## Sphkap (A-kinase anchor protein SPHKAP), Mus musculus

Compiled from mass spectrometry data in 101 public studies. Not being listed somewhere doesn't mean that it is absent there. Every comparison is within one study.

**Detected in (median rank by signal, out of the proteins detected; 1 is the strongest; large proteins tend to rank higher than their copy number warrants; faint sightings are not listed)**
  pancreatic islets  no. 820 of 5700 (6 studies, 580 to 1700)
  cortical GFP-negative cells  no. 980 of 4700 (1 study)
  MIN6 cells  no. 1200 of 5600 (2 studies, 230 to 2200)
  cultured hippocampal neurons  no. 1400 of 4400 (1 study)
  cortical neurons  no. 1800 of 5200 (4 studies, 1300 to 2700)
  prefrontal cortex  no. 1900 of 5600 (4 studies, 1600 to 2200)
  dentate gyrus granule cell layer  no. 1600 of 3700 (1 study)
  cerebral cortex  no. 2300 of 6500 (10 studies, middle half 2000 to 2900)
  thalamus  no. 2800 of 8800 (1 study)
  neural retina  no. 2400 of 6200 (2 studies, 2300 to 2500)
  hippocampal CA pyramidal cell layer  no. 1900 of 3800 (1 study)
  retina  no. 2500 of 6100 (5 studies, 1400 to 3300)
  brain  no. 2700 of 6100 (21 studies, middle half 1500 to 4000)
  hippocampus  no. 2400 of 5100 (24 studies, middle half 2000 to 3100)
  cortical neurons (Mus musculus with West Nile virus)  no. 2600 of 4800 (1 study)
  dentate gyrus  no. 2500 of 4700 (1 study)
  cortico-hippocampal neurons  no. 2400 of 3800 (1 study)
  striatum  no. 3700 of 8800 (1 study)
  cerebellum  no. 3300 of 6300 (6 studies, 1200 to 4300)
  forebrain excitatory neurons  no. 2900 of 4700 (1 study)
  olfactory bulb  no. 3100 of 5200 (2 studies, 2000 to 4100)
  liver  no. 4500 of 11000 (1 study)
  kidney  no. 4600 of 11000 (1 study)
  round spermatids  no. 3800 of 7000 (1 study)
  hippocampal neurons  no. 4200 of 7300 (2 studies, 3900 to 4500)
  primary neurons  no. 4800 of 9200 (1 study)
  spinal cord  no. 4200 of 6900 (1 study)

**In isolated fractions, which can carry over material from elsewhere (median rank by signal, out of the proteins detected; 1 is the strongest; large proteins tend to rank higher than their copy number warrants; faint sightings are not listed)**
  bone marrow-derived dendritic cells, phagosomes  no. 470 of 2300 (1 study)
  hippocampus, synaptosomes  no. 860 of 3900 (2 studies, 480 to 1200)
  cerebral cortex, synaptoneurosomes  no. 1500 of 8600 (1 study)
  cerebral cortex, synaptosomes  no. 1200 of 4800 (1 study)

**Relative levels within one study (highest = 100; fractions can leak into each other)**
  brain 100, liver 30, kidney 29
  cerebellum 100, hippocampus 83, frontal cortex 61, septum 59, down to striatum 35

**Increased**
  smooth muscle Srf knockout vs Cre-negative control, in whole aorta of Srf-floxed mice treated with tamoxifen: 2.3x (n=6)
  Navitoclax vs vehicle in cerulein-induced acute pancreatitis, in pancreas of mice: quantified only in AP + Navitoclax (n=6)
  early diplotene vs late pachytene spermatocytes, in sorted male germ cells from mouse testis: 2x (n=3)

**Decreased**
  Pex2 knockout vs control, in cerebral cortex of 10-day-old mice: 1.6x (n=5)
  beta-cell Vps41 knockout vs floxed control, in pancreatic islets of female mice: 1.6x (n=3)
  14-week-old vs 4-week-old females, in sciatic nerve of C57BL/6J mice: quantified only in female 4 wk (n=3)

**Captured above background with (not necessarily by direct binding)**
  wild-type Cplx4 peptide pull-down vs SNARE-binding-deficient mutant Cplx4 peptide pull-down, in Cplx4 peptide affinity purifications from detergent extracts of adult mouse retina: 2.5x (n=6, technical repeats)
  PSD-targeted TurboID vs no TurboID, in streptavidin pull-downs from somatosensory cortex of Tlx3-Cre mice (layer 5 IT neurons): quantified only in Tlx3 PSD (n=2)

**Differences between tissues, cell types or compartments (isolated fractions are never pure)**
  cerebellum vs frontal cortex, in Mus musculus: 1.6x higher (n=8)
  GFP-positive interneurons vs GFP-negative cells, both sham, in Mus musculus: 2.1x lower (n=6)
  kidney vs brain, in Mus musculus: 3.5x lower (n=2)
  liver vs brain, in Mus musculus: 3.4x lower (n=2)

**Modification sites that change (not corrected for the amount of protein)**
  S1010 phosphorylation (Q6NSW3): P301S (PS19) tauopathy model vs wild type, in brain (anterior left hemisphere) of mice: 1.6x higher (n=4)
  S1164 phosphorylation (Q6NSW3): high KCl (56 mM, 5 min) vs low KCl (5.6 mM, 5 min), in cultured hippocampal neurons from mouse embryos (DIV21): 1.8x lower (n=4)
  S1369 phosphorylation (Q6NSW3): high KCl (56 mM, 5 min) vs low KCl (5.6 mM, 5 min), in cultured hippocampal neurons from mouse embryos (DIV21): 2.2x lower (n=4)
  S1373 phosphorylation (Q6NSW3): high KCl (56 mM, 5 min) vs low KCl (5.6 mM, 5 min), in cultured hippocampal neurons from mouse embryos (DIV21): 2.1x lower (n=4)
  S1403 phosphorylation (Q6NSW3): high KCl (56 mM, 5 min) vs low KCl (5.6 mM, 5 min), in cultured hippocampal neurons from mouse embryos (DIV21): 1.9x lower (n=4)
  S345 phosphorylation (Q6NSW3): JAK2 V617F vs wild-type JAK2, both untreated, in mouse Ba/F3 pro-B cells expressing JAK2: 2x higher (n=4)
  S345 phosphorylation (Q6NSW3): ruxolitinib and EPO vs EPO alone, wild-type JAK2, in mouse Ba/F3 pro-B cells expressing JAK2: 2.1x higher (n=4)
  S50 phosphorylation (Q6NSW3): pilocarpine-induced status epilepticus vs mock treatment, both 4 h after, diazepam given to both, in hippocampus of adult male C57BL/6N mice: 1.5x higher (n=4)
  S841 phosphorylation (Q6NSW3): norepinephrine (30 min) vs untreated, in isolated pancreatic islets of mice: 1.4x lower (n=3)